Title: Homo sapiens Intercellular adhesion molecule 4 (ICAM4)

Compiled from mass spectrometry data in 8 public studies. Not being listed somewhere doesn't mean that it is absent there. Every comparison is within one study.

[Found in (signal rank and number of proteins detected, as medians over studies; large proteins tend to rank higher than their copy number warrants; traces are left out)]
- blood  #260 of 3400 (1 study)
- infected red blood cells (Plasmodium falciparum with Homo sapiens)  #210 of 1900 (1 study)
- temporal artery  #1200 of 4200 (1 study)
- occipital artery  #1600 of 4200 (1 study)

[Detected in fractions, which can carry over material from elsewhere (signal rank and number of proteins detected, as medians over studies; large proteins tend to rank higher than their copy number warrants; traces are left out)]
- red blood cells, membranes  #190 of 1100 (1 study)

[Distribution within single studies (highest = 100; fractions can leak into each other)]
- MOLM-16 cells 100, K562 cells 11

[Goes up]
- 7 days storage vs immediate processing, citrate tube, in large extracellular vesicles isolated from blood plasma of healthy adults: 23× (n=3)
- blood frozen at -80 °C for 21 days vs fresh, extruded vesicles, in erythrocyte membrane vesicles extruded from ghosts of human donor erythrocytes: 7.5× (n=3)

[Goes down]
- nsp15 H235A EndoU mutant vs wild-type SARS-CoV-2 (72 h), in human stem cell-derived lung alveolar type II epithelial cells: 2× (n=3)
- nsp15 K290A EndoU mutant vs wild-type SARS-CoV-2 (72 h), in human stem cell-derived lung alveolar type II epithelial cells: 2.5× (n=3)